**PF3D7_1354900 (Uncharacterized protein), Plasmodium falciparum**

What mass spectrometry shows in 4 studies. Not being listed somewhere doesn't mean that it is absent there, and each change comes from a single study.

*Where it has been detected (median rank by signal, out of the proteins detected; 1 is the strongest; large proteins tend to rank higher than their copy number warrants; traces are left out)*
* gametocytes: #1400 of 4300 (1 study)
* cultured cells: #1700 of 3800 (2 studies, 1400 to 1900)
* cultured cells (Plasmodium falciparum with Homo sapiens): #1700 of 2500 (1 study)
* asexual blood stage (Plasmodium falciparum with Homo sapiens): #3200 of 5900 (1 study)